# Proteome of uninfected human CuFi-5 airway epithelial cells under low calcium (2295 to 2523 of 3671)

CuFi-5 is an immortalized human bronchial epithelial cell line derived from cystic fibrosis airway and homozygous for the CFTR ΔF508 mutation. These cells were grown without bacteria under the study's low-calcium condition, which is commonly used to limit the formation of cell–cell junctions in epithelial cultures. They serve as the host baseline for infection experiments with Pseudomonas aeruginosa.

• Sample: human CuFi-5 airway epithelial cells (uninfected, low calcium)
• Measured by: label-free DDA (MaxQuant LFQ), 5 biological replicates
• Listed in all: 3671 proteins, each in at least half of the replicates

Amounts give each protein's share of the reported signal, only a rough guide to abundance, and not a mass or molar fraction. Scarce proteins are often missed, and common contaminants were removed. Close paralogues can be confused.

| rank | gene name | protein name | abundance (ppm) | found in |
| --- | --- | --- | --- | --- |
| 2295 | EMC4 | ER membrane protein complex subunit 4 | 54 | 5/5 |
| 2296 | SRSF11 | Serine/arginine-rich splicing factor 11 | 53 | 5/5 |
| 2297 | DDX41 | Probable ATP-dependent RNA helicase DDX41 | 53 | 5/5 |
| 2298 | WDFY1 | WD repeat and FYVE domain-containing protein 1 | 53 | 5/5 |
| 2299 | CMAS | N-acylneuraminate cytidylyltransferase | 53 | 5/5 |
| 2300 | SUPT5H | Transcription elongation factor SPT5 | 53 | 5/5 |
| 2301 | TMX4 | Thioredoxin-related transmembrane protein 4 | 53 | 4/5 |
| 2302 | DNAJC8 | DnaJ homolog subfamily C member 8 | 53 | 5/5 |
| 2303 | THOC1 | THO complex subunit 1 | 53 | 5/5 |
| 2304 | TMEM126A | Transmembrane protein 126A | 53 | 5/5 |
| 2305 | SMIM12 | Small integral membrane protein 12 | 53 | 4/5 |
| 2306 | GPC1 | Glypican-1 | 53 | 5/5 |
| 2307 | KCTD12 | BTB/POZ domain-containing protein KCTD12 | 53 | 5/5 |
| 2308 | MAP2K1 | Dual specificity mitogen-activated protein kinase kinase 1 | 52 | 5/5 |
| 2309 | RMDN3 | Regulator of microtubule dynamics protein 3 | 52 | 5/5 |
| 2310 | GLYR1 | Cytokine-like nuclear factor N-PAC | 52 | 5/5 |
| 2311 | RBM22 | Pre-mRNA-splicing factor RBM22 | 52 | 5/5 |
| 2312 | RTF2 | Replication termination factor 2 | 52 | 5/5 |
| 2313 | BCS1L | Mitochondrial chaperone BCS1 | 52 | 5/5 |
| 2314 | SPRYD4 | SPRY domain-containing protein 4 | 52 | 5/5 |
| 2315 | PEX11B | Peroxisomal membrane protein 11B | 52 | 5/5 |
| 2316 | PDXK | Pyridoxal kinase | 52 | 5/5 |
| 2317 | MFN2 | Mitofusin-2 | 52 | 5/5 |
| 2318 | RBMS2 | RNA-binding motif, single-stranded-interacting protein 2 | 52 | 5/5 |
| 2319 | PAF1 | RNA polymerase II-associated factor 1 homolog | 52 | 5/5 |
| 2320 | IPO4 | Importin-4 | 52 | 5/5 |
| 2321 | ACBD3 | Golgi resident protein GCP60 | 52 | 5/5 |
| 2322 | RAB3B | Ras-related protein Rab-3B | 52 | 5/5 |
| 2323 | VPS26A | Vacuolar protein sorting-associated protein 26A | 52 | 5/5 |
| 2324 | NOP9 | Nucleolar protein 9 | 52 | 5/5 |
| 2325 | COA4 | Cytochrome c oxidase assembly factor 4 homolog, mitochondrial | 52 | 5/5 |
| 2326 | PEX14 | Peroxisomal membrane protein PEX14 | 52 | 5/5 |
| 2327 | CFL2 | Cofilin-2 | 52 | 5/5 |
| 2328 | UBA2 | SUMO-activating enzyme subunit 2 | 51 | 5/5 |
| 2329 | POLE3 | DNA polymerase epsilon subunit 3 | 51 | 5/5 |
| 2330 | FXN | Frataxin, mitochondrial | 51 | 5/5 |
| 2331 | DBT | Lipoamide acyltransferase component of branched-chain alpha-keto acid dehydrogenase complex, mitochondrial | 51 | 5/5 |
| 2332 | MPZL1 | Myelin protein zero-like protein 1 | 51 | 5/5 |
| 2333 | SP3 | Transcription factor Sp3 | 51 | 5/5 |
| 2334 | NUP88 | Nuclear pore complex protein Nup88 | 51 | 5/5 |
| 2335 | GSS | Glutathione synthetase | 51 | 5/5 |
| 2336 | RAB34 | Ras-related protein Rab-34 | 51 | 5/5 |
| 2337 | ELAC2 | Zinc phosphodiesterase ELAC protein 2 | 51 | 5/5 |
| 2338 | MICOS13 | MICOS complex subunit MIC13 | 51 | 5/5 |
| 2339 | DNAJC13 | DnaJ homolog subfamily C member 13 | 51 | 5/5 |
| 2340 | PRPF38A | Pre-mRNA-splicing factor 38A | 51 | 5/5 |
| 2341 | TSR1 | Pre-rRNA-processing protein TSR1 homolog | 51 | 5/5 |
| 2342 | MAP4K4 | Mitogen-activated protein kinase kinase kinase kinase 4 | 51 | 5/5 |
| 2343 | EXOSC5 | Exosome complex component RRP46 | 50 | 5/5 |
| 2344 | FAM114A1 | Protein NOXP20 | 50 | 5/5 |
| 2345 | TXLNA | Alpha-taxilin | 50 | 5/5 |
| 2346 | CRELD2 | Protein disulfide isomerase CRELD2 | 50 | 5/5 |
| 2347 | TAGLN | Transgelin | 50 | 5/5 |
| 2348 | MRPL58 | Large ribosomal subunit protein mL62 | 50 | 5/5 |
| 2349 | SLC12A2 | Solute carrier family 12 member 2 | 50 | 5/5 |
| 2350 | GIPC1 | PDZ domain-containing protein GIPC1 | 50 | 5/5 |
| 2351 | AASDHPPT | L-aminoadipate-semialdehyde dehydrogenase-phosphopantetheinyl transferase | 50 | 5/5 |
| 2352 | RAB11FIP5 | Rab11 family-interacting protein 5 | 50 | 5/5 |
| 2353 | PUM1 | Pumilio homolog 1 | 50 | 5/5 |
| 2354 | GGCX | Vitamin K-dependent gamma-carboxylase | 50 | 5/5 |
| 2355 | RFTN1 | Raftlin | 50 | 5/5 |
| 2356 | RNF2 | E3 ubiquitin-protein ligase RING2 | 50 | 5/5 |
| 2357 | CARS2 | Probable cysteine--tRNA ligase, mitochondrial | 50 | 5/5 |
| 2358 | ODR4 | Protein odr-4 homolog | 50 | 5/5 |
| 2359 | DCAF13 | DDB1- and CUL4-associated factor 13 | 50 | 5/5 |
| 2360 | NAA15 | N-alpha-acetyltransferase 15, NatA auxiliary subunit | 50 | 5/5 |
| 2361 | TST | Thiosulfate sulfurtransferase | 50 | 5/5 |
| 2362 | TEX10 | Testis-expressed protein 10 | 50 | 5/5 |
| 2363 | ZMYND8 | MYND-type zinc finger-containing chromatin reader ZMYND8 | 50 | 5/5 |
| 2364 | PPP3CA | Protein phosphatase 3 catalytic subunit alpha | 50 | 5/5 |
| 2365 | HPCAL1/HPCA | Hippocalcin-like protein 1 | 49 | 5/5 |
| 2366 | ABHD14B | Putative protein-lysine deacylase ABHD14B | 49 | 4/5 |
| 2367 | AURKB | Aurora kinase B | 49 | 5/5 |
| 2368 | REXO2 | Oligoribonuclease, mitochondrial | 49 | 5/5 |
| 2369 | STRN | Striatin | 49 | 5/5 |
| 2370 | BCAP29 | B-cell receptor-associated protein 29 | 49 | 4/5 |
| 2371 | SDHD | Succinate dehydrogenase [ubiquinone] cytochrome b small subunit, mitochondrial | 49 | 3/5 |
| 2372 | MCU | Calcium uniporter protein, mitochondrial | 49 | 5/5 |
| 2373 | RBM42 | RNA-binding protein 42 | 49 | 5/5 |
| 2374 | SURF1 | Surfeit locus protein 1 | 49 | 5/5 |
| 2375 | BAIAP2 | BAR/IMD domain-containing adapter protein 2 | 49 | 5/5 |
| 2376 | MRPS33 | Small ribosomal subunit protein mS33 | 49 | 5/5 |
| 2377 | PFDN5 | Prefoldin subunit 5 | 49 | 5/5 |
| 2378 | VPS28 | Vacuolar protein sorting-associated protein 28 homolog | 49 | 4/5 |
| 2379 | DDT/DDTL | D-dopachrome decarboxylase | 49 | 4/5 |
| 2380 | CTR9 | RNA polymerase-associated protein CTR9 homolog | 49 | 5/5 |
| 2381 | FXR2 | RNA-binding protein FXR2 | 49 | 5/5 |
| 2382 | TRIP13 | Pachytene checkpoint protein 2 homolog | 49 | 5/5 |
| 2383 | LAMTOR2 | Ragulator complex protein LAMTOR2 | 49 | 5/5 |
| 2384 | DPY19L1 | Protein C-mannosyl-transferase DPY19L1 | 48 | 5/5 |
| 2385 | TJP2 | Tight junction protein 2 | 48 | 5/5 |
| 2386 | PFKL | ATP-dependent 6-phosphofructokinase, liver type | 48 | 5/5 |
| 2387 | ATP5MF | ATP synthase F(0) complex subunit f, mitochondrial | 48 | 3/5 |
| 2388 | HHIP | Hedgehog-interacting protein | 48 | 5/5 |
| 2389 | MRPL20 | Large ribosomal subunit protein bL20m | 48 | 4/5 |
| 2390 | DTYMK | Thymidylate kinase | 48 | 5/5 |
| 2391 | MFSD10 | Major facilitator superfamily domain-containing protein 10 | 48 | 4/5 |
| 2392 | ATP6V0A1 | V-type proton ATPase 116 kDa subunit a 1 | 48 | 5/5 |
| 2393 | EPS8L2 | Epidermal growth factor receptor kinase substrate 8-like protein 2 | 48 | 5/5 |
| 2394 | GSK3B | Glycogen synthase kinase-3 beta | 48 | 5/5 |
| 2395 | VRK2 | Serine/threonine-protein kinase VRK2 | 48 | 5/5 |
| 2396 | LYRM4 | LYR motif-containing protein 4 | 48 | 4/5 |
| 2397 | PRKAR1A | cAMP-dependent protein kinase type I-alpha regulatory subunit | 48 | 5/5 |
| 2398 | GNA13 | Guanine nucleotide-binding protein subunit alpha-13 | 48 | 5/5 |
| 2399 | RAB6D | Ras-related protein Rab-6D | 48 | 4/5 |
| 2400 | DPP3 | Dipeptidyl peptidase 3 | 48 | 5/5 |
| 2401 | FIS1 | Mitochondrial fission 1 protein | 47 | 5/5 |
| 2402 | PINX1 | PIN2/TERF1-interacting telomerase inhibitor 1 | 47 | 5/5 |
| 2403 | NDUFAF3 | NADH dehydrogenase [ubiquinone] 1 alpha subcomplex assembly factor 3 | 47 | 5/5 |
| 2404 | ADGRE5 | Adhesion G protein-coupled receptor E5 | 47 | 5/5 |
| 2405 | BLVRA | Biliverdin reductase A | 47 | 5/5 |
| 2406 | DNASE2 | Deoxyribonuclease-2-alpha | 47 | 5/5 |
| 2407 | CSNK1D | Casein kinase I isoform delta | 47 | 5/5 |
| 2408 | YTHDF1 | YTH domain-containing family protein 1 | 47 | 5/5 |
| 2409 | NOMO1 | BOS complex subunit NOMO1 | 47 | 5/5 |
| 2410 | COL16A1 | Collagen alpha-1(XVI) chain | 47 | 5/5 |
| 2411 | RPL22L1 | Ribosomal protein eL22-like | 47 | 3/5 |
| 2412 | ATP2B1 | Plasma membrane calcium-transporting ATPase 1 | 47 | 5/5 |
| 2413 | CDKN2AIP | CDKN2A-interacting protein | 47 | 5/5 |
| 2414 | MRPL10 | Large ribosomal subunit protein uL10m | 47 | 5/5 |
| 2415 | COL12A1 | Collagen alpha-1(XII) chain | 47 | 5/5 |
| 2416 | VTI1B | Vesicle transport through interaction with t-SNAREs homolog 1B | 47 | 5/5 |
| 2417 | GNL3L | Guanine nucleotide-binding protein-like 3-like protein | 47 | 5/5 |
| 2418 | ENDOD1 | Endonuclease domain-containing 1 protein | 47 | 5/5 |
| 2419 | ALG8 | Dolichyl pyrophosphate Glc1Man9GlcNAc2 alpha-1,3-glucosyltransferase | 47 | 5/5 |
| 2420 | TGOLN2 | Trans-Golgi network integral membrane protein 2 | 47 | 5/5 |
| 2421 | SUPT6H | Transcription elongation factor SPT6 | 47 | 5/5 |
| 2422 | ELMOD2 | ELMO domain-containing protein 2 | 47 | 5/5 |
| 2423 | DNAJB12 | DnaJ homolog subfamily B member 12 | 47 | 5/5 |
| 2424 | TLR2 | Toll-like receptor 2 | 47 | 5/5 |
| 2425 | HMGCR | 3-hydroxy-3-methylglutaryl-coenzyme A reductase | 47 | 5/5 |
| 2426 | CMTR1 | Cap-specific mRNA (nucleoside-2'-O-)-methyltransferase 1 | 46 | 4/5 |
| 2427 | MEAK7 | MTOR-associated protein MEAK7 | 46 | 5/5 |
| 2428 | TXNRD2 | Thioredoxin reductase 2, mitochondrial | 46 | 5/5 |
| 2429 | OAS3 | 2'-5'-oligoadenylate synthase 3 | 46 | 5/5 |
| 2430 | TOLLIP | Toll-interacting protein | 46 | 5/5 |
| 2431 | BAG3 | BAG family molecular chaperone regulator 3 | 46 | 5/5 |
| 2432 | NDC1 | Nucleoporin NDC1 | 46 | 5/5 |
| 2433 | RAB3GAP2 | Rab3 GTPase-activating protein non-catalytic subunit | 46 | 5/5 |
| 2434 | GTPBP10 | GTP-binding protein 10 | 46 | 5/5 |
| 2435 | MECR | Enoyl-[acyl-carrier-protein] reductase, mitochondrial | 46 | 5/5 |
| 2436 | NARS2 | Asparaginyl-tRNA synthetase | 46 | 5/5 |
| 2437 | ABHD12 | Lysophosphatidylserine lipase ABHD12 | 46 | 5/5 |
| 2438 | MOB1A/MOB1B | MOB kinase activator 1A | 46 | 5/5 |
| 2439 | COX20 | Cytochrome c oxidase assembly protein COX20, mitochondrial | 46 | 5/5 |
| 2440 | ITPA | Inosine triphosphate pyrophosphatase | 46 | 5/5 |
| 2441 | MPC2 | Mitochondrial pyruvate carrier 2 | 46 | 5/5 |
| 2442 | CRNKL1 | Crooked neck-like protein 1 | 46 | 5/5 |
| 2443 | TTC1 | Tetratricopeptide repeat protein 1 | 46 | 5/5 |
| 2444 | KPNA6/KPNA5 | Importin subunit alpha-7 | 46 | 5/5 |
| 2445 | FDXR | NADPH:adrenodoxin oxidoreductase, mitochondrial | 46 | 5/5 |
| 2446 | GLOD4 | Glyoxalase domain-containing protein 4 | 46 | 5/5 |
| 2447 | DHX29 | ATP-dependent RNA helicase DHX29 | 46 | 5/5 |
| 2448 | NAE1 | NEDD8-activating enzyme E1 regulatory subunit | 46 | 4/5 |
| 2449 | PFKM | ATP-dependent 6-phosphofructokinase, muscle type | 46 | 5/5 |
| 2450 | ATP6AP2 | Renin receptor | 46 | 5/5 |
| 2451 | RAB22A | Ras-related protein Rab-22A | 46 | 5/5 |
| 2452 | MRPL42 | Large ribosomal subunit protein mL42 | 46 | 5/5 |
| 2453 | RABAC1 | Prenylated Rab acceptor protein 1 | 46 | 5/5 |
| 2454 | UROD | Uroporphyrinogen decarboxylase | 46 | 5/5 |
| 2455 | SH3GL1 | Endophilin-A2 | 45 | 5/5 |
| 2456 | NUP43 | Nucleoporin Nup43 | 45 | 5/5 |
| 2457 | P3H4 | Endoplasmic reticulum protein SC65 | 45 | 5/5 |
| 2458 | KIFBP | KIF-binding protein | 45 | 5/5 |
| 2459 | GMFB | Glia maturation factor beta | 45 | 5/5 |
| 2460 | MINPP1 | Multiple inositol polyphosphate phosphatase 1 | 45 | 5/5 |
| 2461 | SLC39A14 | Metal cation symporter ZIP14 | 45 | 3/5 |
| 2462 | OS9 | Protein OS-9 | 45 | 5/5 |
| 2463 | EPHB2 | Ephrin type-B receptor 2 | 45 | 5/5 |
| 2464 | PDE12 | 2',5'-phosphodiesterase 12 | 45 | 5/5 |
| 2465 | COL4A1 | Collagen alpha-1(IV) chain | 45 | 5/5 |
| 2466 | HEBP1 | Heme-binding protein 1 | 45 | 5/5 |
| 2467 | KIFC1 | Kinesin-like protein KIFC1 | 45 | 5/5 |
| 2468 | PPHLN1 | Periphilin-1 | 45 | 5/5 |
| 2469 | PXDN | Peroxidasin homolog | 45 | 5/5 |
| 2470 | ASL | Argininosuccinate lyase | 45 | 5/5 |
| 2471 | MGAT2 | Alpha-1,6-mannosyl-glycoprotein 2-beta-N-acetylglucosaminyltransferase | 45 | 5/5 |
| 2472 | CLASP1 | CLIP-associating protein 1 | 45 | 5/5 |
| 2473 | ANO10 | Anoctamin-10 | 45 | 5/5 |
| 2474 | IFIT5 | Interferon-induced protein with tetratricopeptide repeats 5 | 45 | 5/5 |
| 2475 | HTATSF1 | 17S U2 SnRNP complex component HTATSF1 | 45 | 5/5 |
| 2476 | CHMP6 | Charged multivesicular body protein 6 | 45 | 5/5 |
| 2477 | ADAM10 | Disintegrin and metalloproteinase domain-containing protein 10 | 45 | 5/5 |
| 2478 | MVK | Mevalonate kinase | 45 | 5/5 |
| 2479 | ZNF638 | Zinc finger protein 638 | 44 | 5/5 |
| 2480 | ITPRIP | Inositol 1,4,5-trisphosphate receptor-interacting protein | 44 | 5/5 |
| 2481 | XPNPEP3 | Xaa-Pro aminopeptidase 3 | 44 | 5/5 |
| 2482 | FAM98A | Protein FAM98A | 44 | 5/5 |
| 2483 | USP10 | Ubiquitin carboxyl-terminal hydrolase 10 | 44 | 5/5 |
| 2484 | HSPA13 | Heat shock 70 kDa protein 13 | 44 | 5/5 |
| 2485 | SREK1 | Splicing regulatory glutamic acid and lysine rich protein 1 | 44 | 4/5 |
| 2486 | BAX | Apoptosis regulator BAX | 44 | 5/5 |
| 2487 | POLR1B | DNA-directed RNA polymerase I subunit RPA2 | 44 | 5/5 |
| 2488 | ATP6V1C1 | V-type proton ATPase subunit C 1 | 44 | 5/5 |
| 2489 | ECE1 | Endothelin-converting enzyme 1 | 44 | 5/5 |
| 2490 | SRM | Spermidine synthase | 44 | 5/5 |
| 2491 | SART3 | Spliceosome associated factor 3, U4/U6 recycling protein | 44 | 5/5 |
| 2492 | PACSIN3 | Protein kinase C and casein kinase substrate in neurons protein 3 | 44 | 5/5 |
| 2493 | PTGFRN | Prostaglandin F2 receptor negative regulator | 44 | 5/5 |
| 2494 | BLVRB | Flavin reductase (NADPH) | 44 | 5/5 |
| 2495 | TFB1M | Dimethyladenosine transferase 1, mitochondrial | 44 | 4/5 |
| 2496 | PARVA | Alpha-parvin | 44 | 5/5 |
| 2497 | NECTIN1 | Nectin-1 | 44 | 5/5 |
| 2498 | CHID1 | Chitinase domain-containing protein 1 | 44 | 5/5 |
| 2499 | MTIF2 | Translation initiation factor IF-2, mitochondrial | 44 | 5/5 |
| 2500 | ITM2B | Integral membrane protein 2B | 44 | 4/5 |
| 2501 | DPAGT1 | UDP-N-acetylglucosamine--dolichyl-phosphate N-acetylglucosaminephosphotransferase | 44 | 4/5 |
| 2502 | RPF1 | Ribosome production factor 1 | 43 | 4/5 |
| 2503 | BAG6 | Large proline-rich protein BAG6 | 43 | 5/5 |
| 2504 | PPP1R12A | Protein phosphatase 1 regulatory subunit 12A | 43 | 5/5 |
| 2505 | MBD2 | Methyl-CpG-binding domain protein 2 | 43 | 5/5 |
| 2506 | MAN1B1 | Endoplasmic reticulum mannosyl-oligosaccharide 1,2-alpha-mannosidase | 43 | 5/5 |
| 2507 | GPRC5A | Retinoic acid-induced protein 3 | 43 | 5/5 |
| 2508 | PROSER2 | Proline and serine-rich protein 2 | 43 | 5/5 |
| 2509 | EHBP1L1 | EH domain-binding protein 1-like protein 1 | 43 | 5/5 |
| 2510 | SMARCD1 | SWI/SNF-related matrix-associated actin-dependent regulator of chromatin subfamily D member 1 | 43 | 4/5 |
| 2511 | ADSL | Adenylosuccinate lyase | 43 | 5/5 |
| 2512 | PPP2R2A | Serine/threonine-protein phosphatase 2A 55 kDa regulatory subunit B alpha isoform | 43 | 5/5 |
| 2513 | P3H3 | Prolyl 3-hydroxylase 3 | 43 | 5/5 |
| 2514 | RAB38 | Ras-related protein Rab-38 | 43 | 5/5 |
| 2515 | ARL3 | ADP-ribosylation factor-like protein 3 | 43 | 5/5 |
| 2516 | CD2AP | CD2-associated protein | 43 | 4/5 |
| 2517 | LMAN2L | VIP36-like protein | 43 | 4/5 |
| 2518 | DNAJC9 | DnaJ homolog subfamily C member 9 | 43 | 5/5 |
| 2519 | SCO1 | Protein SCO1 homolog, mitochondrial | 43 | 3/5 |
| 2520 | PPOX | Protoporphyrinogen oxidase | 43 | 5/5 |
| 2521 | TRIR | Telomerase RNA component interacting RNase | 43 | 4/5 |
| 2522 | LAMTOR4 | Ragulator complex protein LAMTOR4 | 43 | 3/5 |
| 2523 | CARS1 | Cysteine--tRNA ligase, cytoplasmic | 43 | 5/5 |